== Elac2 Zinc phosphodiesterase ELAC protein 2 in Rattus norvegicus [Q8CGS5] ==

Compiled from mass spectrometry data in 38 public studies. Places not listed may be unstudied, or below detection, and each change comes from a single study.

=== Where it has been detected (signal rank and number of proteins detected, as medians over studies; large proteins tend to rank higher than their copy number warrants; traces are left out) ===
- heart primordium | #1500 of 7200 (1 study)
- RCS cells | #1000 of 3400 (1 study)
- primitive heart tube | #1600 of 7100 (1 study)
- INS-1E cells | #1600 of 6300 (2 studies, 1500 to 1700)
- PC12 cells | #1100 of 2900 (2 studies, 750 to 1500)
- INS-1 832/13 cells | #1200 of 3200 (1 study)
- Sertoli cells | #1500 of 4400 (1 study)
- INS-1 cells | #1600 of 5000 (1 study)
- cultured neuronal cells | #1900 of 6300 (1 study)
- spermatocytes | #1700 of 4300 (1 study)
- spermatids | #1700 of 4200 (1 study)
- astrocytes | #1600 of 3700 (1 study)
- cardiomyocytes | #2300 of 5500 (1 study)
- thymus | #2000 of 3800 (1 study)
- submandibular gland | #2200 of 4700 (1 study)
- prostate | #2100 of 3900 (1 study)
- left ventricle | #2600 of 5400 (1 study)
- kidney | #3100 of 7300 (3 studies, 2400 to 4100)
- liver | #2300 of 3700 (5 studies, 1300 to 2300)
- cortical neurons | #2600 of 4700 (1 study)
- spinal cord | #2900 of 6000 (2 studies, 2900 to 3000)
- right ventricle | #2800 of 5300 (1 study)
- right atrium | #2900 of 5700 (1 study)
- heart left ventricle | #2200 of 3300 (1 study)
- trigeminal ganglion | #2700 of 4800 (1 study)
- left atrium | #3000 of 5600 (1 study)
- heart | #3300 of 6500 (2 studies, 3000 to 3500)
- R28 cells | #2700 of 4200 (1 study)
- testis | #3300 of 5600 (1 study)
- NR8383 cells | #3400 of 6000 (1 study)
- neurointermediate lobe of pituitary | #4000 of 7400 (2 studies, 3700 to 4300)
- hippocampus | #4300 of 8500 (2 studies, 4200 to 4400)
- kidney tubules | #3700 of 5900 (1 study)
- glomerulus | #4200 of 6200 (1 study)
- bone marrow mesenchymal stromal cells | #5000 of 7300 (1 study)

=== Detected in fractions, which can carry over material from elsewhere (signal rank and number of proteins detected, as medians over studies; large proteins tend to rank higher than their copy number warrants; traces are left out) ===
- INS-1E cells, cytoplasm | #1200 of 6800 (1 study)
- INS-1E cells, membranes | #2000 of 9300 (1 study)

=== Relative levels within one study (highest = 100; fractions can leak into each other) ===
- fractions of INS-1E cells: cytoplasm 100, whole 55, membranes 41, nucleus 11

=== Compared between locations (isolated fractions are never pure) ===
- Rattus norvegicus INS-1E cells; membrane fraction vs total lysate: 1.6-fold lower (n=3)
- Rattus norvegicus INS-1E cells; nucleus vs total lysate: 5.4-fold lower (n=3)

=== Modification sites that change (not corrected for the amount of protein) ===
- S800 phosphorylation (Q8CGS5): differentiated rat L6 myotubes; DNP vs untreated: 4.9-fold lower (n=4)
- S800 phosphorylation (Q8CGS5): differentiated rat L6 myotubes; aripiprazole vs untreated: 7.6-fold lower (n=4)
- S800 phosphorylation (Q8CGS5): differentiated rat L6 myotubes; AICAR and A-769662 vs untreated: 3.1-fold lower (n=3)
- S800 phosphorylation (Q8CGS5): differentiated rat L6 myotubes; hyperosmotic stress vs untreated: 2.6-fold higher (n=3)
- S813 phosphorylation (Q8CGS5): differentiated rat L6 myotubes; hyperosmotic stress vs untreated: 2.5-fold higher (n=3)